**Protein adenylyltransferase SelO, mitochondrial (SELENOO), Homo sapiens [Q9BVL4] (entries 1 to 159 of 319)**

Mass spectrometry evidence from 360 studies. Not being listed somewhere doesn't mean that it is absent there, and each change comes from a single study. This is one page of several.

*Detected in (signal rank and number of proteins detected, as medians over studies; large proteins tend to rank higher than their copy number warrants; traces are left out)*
myocardium	no. 590 of 6000 (1 study)
blood	no. 670 of 3400 (1 study)
SK-MEL-239 cells	no. 1200 of 4700 (1 study)
liver spheroids	no. 1400 of 5900 (1 study)
hepatocytes	no. 1100 of 3500 (7 studies, 760 to 1700)
kidney tubules	no. 1300 of 5000 (1 study)
intestinal epithelial cell monolayers	no. 1500 of 5500 (1 study)
SCC13 cells	no. 1400 of 4400 (1 study)
hepatocyte spheroids	no. 1400 of 3200 (3 studies, 1300 to 1800)
kidney	no. 1800 of 5200 (2 studies, 1800 to 1900)
kidney tubulointerstitium	no. 2100 of 6800 (1 study)
liver	no. 1900 of 4800 (17 studies, middle half 1400 to 2100)
trophectoderm-like cells	no. 2700 of 8600 (1 study)
OE33 cells	no. 2100 of 5500 (1 study)
jejunal enteroids	no. 2400 of 6700 (1 study)
primary hepatocytes	no. 2200 of 5400 (2 studies, 1700 to 2600)
jejunal mucosa	no. 2400 of 6400 (1 study)
enteroids	no. 2400 of 6300 (1 study)
T-REx-293 cells	no. 2900 of 8900 (1 study)
jejunal enterocytes	no. 2500 of 6200 (1 study)
HBLAK cells	no. 1600 of 2400 (1 study)
prostate cancer organoids	no. 2700 of 7100 (1 study)
LS180 cells	no. 3400 of 11000 (1 study)
bronchoalveolar lavage fluid	no. 2200 of 4600 (1 study)
kidney cortex	no. 2600 of 6200 (1 study)
Caco-2 cells	no. 2800 of 6800 (3 studies, 2000 to 5000)
NB4 cells	no. 2100 of 3800 (1 study)
1BR3-hTERT cells	no. 2900 of 7400 (1 study)
metastatic pancreatic ductal adenocarcinoma tumor	no. 2900 of 7000 (1 study)
mesenchymal stem cells	no. 2900 of 7200 (2 studies, 2300 to 3600)
urothelial cells	no. 3100 of 7500 (1 study)
urothelial cells (Homo sapiens with BK polyomavirus)	no. 3100 of 7500 (1 study)
liver sinusoidal endothelial cells	no. 2900 of 6800 (1 study)
HEK293T cells (Homo sapiens with Severe acute respiratory syndrome coronavirus 2)	no. 2600 of 5200 (1 study)
SK-OV-3 cells	no. 2400 of 4400 (2 studies, 2300 to 2400)
GSC456 glioblastoma stem cells	no. 3000 of 7000 (1 study)
MNT-1 cells	no. 2700 of 5800 (2 studies, 1800 to 3700)
organotypic epidermis	no. 3000 of 6700 (1 study)
placenta barrier model	no. 3100 of 7000 (1 study)
trophoblast stem cells	no. 2400 of 4400 (1 study)
OCI-Ly1 cells	no. 3300 of 7900 (1 study)
KBM-7 cells	no. 3200 of 7500 (1 study)
skeletal muscle fibers	no. 2100 of 3200 (1 study)
intestinal organoid monolayers (Homo sapiens with microbial community)	no. 3000 of 6300 (1 study)
MDA-MB-468 cells	no. 3500 of 8800 (2 studies, 3000 to 4000)
TEX cells	no. 3100 of 6800 (1 study)
bone marrow plasma cells	no. 2400 of 3900 (1 study)
lung microvascular endothelial cells	no. 2600 of 4600 (1 study)
patient-derived tumoroids	no. 3100 of 6600 (1 study)
iPSC-derived microglia	no. 3100 of 6700 (2 studies, 2800 to 3500)
colon organoids	no. 3300 of 7500 (1 study)
HT-1080 cells	no. 3500 of 8500 (2 studies, 3000 to 4100)
myotubes	no. 2700 of 4800 (1 study)
NCI-H929 cells	no. 3600 of 8500 (1 study)
SK-MEL-28 cells	no. 4000 of 11000 (1 study)
MDA-MB-231 cells	no. 3500 of 7900 (2 studies, 2500 to 4500)
HEK293 Flp-In cells	no. 3600 of 8400 (1 study)
UPMM3 cells	no. 2200 of 3200 (1 study)
choroid plexus organoids	no. 3100 of 6300 (1 study)
skull	no. 2300 of 3300 (1 study)
cardiac endothelial cells	no. 3700 of 8400 (1 study)
skin fibroblasts	no. 3000 of 5700 (3 studies, 1600 to 3200)
granulosa cells	no. 2900 of 5200 (2 studies, 2200 to 3600)
HBEC3-KT cells	no. 2800 of 4600 (1 study)
aortic endothelial cells	no. 3800 of 8600 (1 study)
Flp-In T-REx 293 cells	no. 3700 of 8300 (1 study)
endothelial colony forming cells	no. 3700 of 8300 (1 study)
kidney organoids	no. 2400 of 3500 (1 study)
monocytes	no. 2400 of 3400 (1 study)
peripheral blood mononuclear cells	no. 3200 of 5900 (2 studies, 1700 to 4600)
MCF-7 cells	no. 3600 of 7800 (9 studies, middle half 3500 to 4800)
iPSC-derived midbrain progenitor cells	no. 3400 of 6700 (1 study)
heart left ventricle	no. 3400 of 6800 (2 studies, 2600 to 4200)
iPSC-derived neurons	no. 3600 of 7500 (2 studies, 1800 to 5500)
kidney endothelial cells	no. 3800 of 8500 (1 study)
U251 cells	no. 3400 of 6500 (2 studies, 3300 to 3500)
articular chondrocytes	no. 3600 of 7200 (1 study)
colorectal cancer organoids	no. 3400 of 6400 (1 study)
peripheral blood leukocytes	no. 2700 of 4100 (1 study)
N/TERT keratinocytes	no. 2900 of 4700 (1 study)
IMR-90 cells	no. 3600 of 7500 (1 study)
Kasumi-1 cells	no. 2700 of 4200 (1 study)
breast tumor	no. 2700 of 4100 (1 study)
MCF10A cells	no. 3600 of 7300 (4 studies, 3200 to 3700)
SNU-C5 cells (Homo sapiens with Escherichia coli)	no. 4100 of 9100 (1 study)
brain microvascular endothelial cells	no. 3400 of 6500 (2 studies, 2900 to 3900)
adrenal gland	no. 3600 of 6900 (2 studies, 3500 to 3600)
QBI-293 cells	no. 3600 of 7000 (1 study)
brain endothelial cells	no. 4000 of 8500 (1 study)
exocrine pancreas	no. 3600 of 6700 (1 study)
pancreas	no. 3400 of 6300 (2 studies, 3200 to 3600)
keratinocytes	no. 2900 of 4600 (2 studies, 2900 to 3000)
HEK293 cells	no. 3700 of 7100 (17 studies, middle half 3300 to 4400)
right atrium	no. 3100 of 5200 (2 studies, 3000 to 3300)
HepG2 cells	no. 3900 of 8200 (3 studies, 3200 to 4100)
MM.1S cells	no. 3600 of 6800 (3 studies, 3500 to 3900)
anterior lens capsule	no. 3300 of 5500 (1 study)
SCaBER cells	no. 3200 of 5400 (1 study)
tumor pericytes	no. 3300 of 5600 (1 study)
lentoid bodies	no. 4100 of 8700 (1 study)
gingival fibroblasts (Homo sapiens with Human alphaherpesvirus 1)	no. 3200 of 5200 (1 study)
OECM-1 cells	no. 3600 of 6700 (1 study)
MFM223 and MDA-MB-231 cells	no. 3700 of 6900 (1 study)
cultured breast cell line	no. 3700 of 6900 (1 study)
colon goblet cells	no. 3700 of 6800 (1 study)
HMy2.C1R cells	no. 3900 of 7700 (1 study)
fibroblasts	no. 3500 of 6200 (2 studies, 2100 to 5000)
pancreatic neuroendocrine neoplasm	no. 3800 of 7000 (1 study)
dermal fibroblasts	no. 3800 of 7100 (2 studies, 3000 to 4600)
blood outgrowth endothelial cells	no. 4100 of 8300 (1 study)
U-937 cells	no. 3500 of 6100 (4 studies, 1400 to 3700)
prostate cancer cells	no. 4500 of 9600 (1 study)
SNU-C5 cells	no. 4100 of 8000 (1 study)
SKOV3-IP1 cells	no. 3600 of 6300 (1 study)
OVCAR-8 cells	no. 3600 of 6300 (2 studies, 3200 to 4100)
Flp-In 293 cells	no. 4000 of 7700 (1 study)
HMC3 cells	no. 4100 of 8200 (1 study)
MIA PaCa-2 cells	no. 3800 of 6900 (2 studies, 1900 to 5700)
left atrium	no. 3300 of 5300 (1 study)
iPSC-derived macrophages	no. 3700 of 6400 (2 studies, 2300 to 5100)
blood neutrophils	no. 3300 of 5000 (1 study)
22Rv1 cells	no. 3600 of 6000 (3 studies, 3200 to 4700)
Hs 578T cells	no. 3400 of 5500 (1 study)
HAP1 cells	no. 3900 of 7100 (8 studies, middle half 3700 to 4200)
renal proximal tubular epithelial cells	no. 4000 of 7500 (1 study)
sperm	no. 3300 of 5000 (3 studies, 2200 to 4300)
Huh7 cells	no. 4100 of 7900 (6 studies, 3400 to 5500)
RKO cells	no. 3700 of 6100 (2 studies, 3200 to 4100)
N/TERT-1 keratinocytes	no. 3900 of 6900 (1 study)
cervical squamous cell carcinoma cells	no. 3700 of 6300 (1 study)
liver endothelial cells	no. 4300 of 8400 (1 study)
HCT116 cells	no. 4200 of 8100 (8 studies, middle half 3400 to 4800)
monocyte-derived macrophages	no. 3600 of 5700 (2 studies, 3200 to 3900)
HUVEC	no. 4100 of 7500 (4 studies, 4100 to 4200)
renal proximal tubular epithelial cells (Homo sapiens with BK polyomavirus)	no. 4100 of 7500 (1 study)
K562 cells	no. 4100 of 7500 (8 studies, middle half 3800 to 4500)
induced hepatocytes	no. 3700 of 5900 (1 study)
white matter	no. 4000 of 6900 (1 study)
bone marrow mesenchymal stromal cells	no. 3700 of 5800 (1 study)
RCC4 cells	no. 3800 of 6300 (1 study)
esophagus	no. 3700 of 5900 (2 studies, 3600 to 3800)
liver metastasis	no. 4100 of 7000 (1 study)
1321N1 cells	no. 5100 of 11000 (1 study)
microglia	no. 4100 of 7200 (1 study)
transplanted colon organoids	no. 4000 of 6700 (1 study)
melanoma cells	no. 4200 of 7400 (1 study)
cerebral organoids	no. 3800 of 6100 (1 study)
cultured cancer cells	no. 4500 of 8300 (1 study)
LS1034 cells	no. 4300 of 7900 (1 study)
bronchial epithelial cells (Homo sapiens with Severe acute respiratory syndrome coronavirus 2)	no. 3600 of 5400 (1 study)
LM2 cells	no. 4100 of 7100 (1 study)
prefrontal cortex	no. 4500 of 8500 (1 study)
hTERT RPE-1 cells	no. 4300 of 7800 (2 studies, 4300 to 4400)
SUM159PT cells	no. 3800 of 5800 (2 studies, 3700 to 3900)
HEK293T cells	no. 4200 of 7100 (14 studies, middle half 3500 to 5100)
bronchial epithelial cells	no. 3600 of 5500 (1 study)
lung endothelial cells	no. 4600 of 8500 (1 study)
lung tumor	no. 4000 of 6600 (2 studies, 3800 to 4300)
MEL202 R625G-DEG cells	no. 4400 of 7900 (1 study)